Title: Interferon-inducible GTPase 5 (Irgc) in Rattus norvegicus [Q6AYF9]

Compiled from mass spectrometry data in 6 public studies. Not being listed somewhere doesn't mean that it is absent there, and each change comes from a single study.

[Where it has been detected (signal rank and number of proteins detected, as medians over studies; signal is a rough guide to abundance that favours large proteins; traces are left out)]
spermatids: rank 170 of 4200 (1 study)
spermatocytes: rank 230 of 4300 (1 study)
testis: rank 380 of 3000 (4 studies, 260 to 390)
Sertoli cells: rank 1600 of 4400 (1 study)
kidney: rank 2500 of 5100 (1 study)

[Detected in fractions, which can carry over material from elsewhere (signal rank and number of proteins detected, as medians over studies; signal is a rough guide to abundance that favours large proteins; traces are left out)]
spermatids, manchette: rank 370 of 1700 (1 study)

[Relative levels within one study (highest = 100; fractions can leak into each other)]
testis 100
testis 100, skeletal muscle 11, kidney 9

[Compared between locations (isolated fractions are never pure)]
testis vs liver, both fresh frozen, in Rattus norvegicus: quantified only in testis frozen (n=4)
testis vs kidney, in Rattus norvegicus: 11× higher (n=4)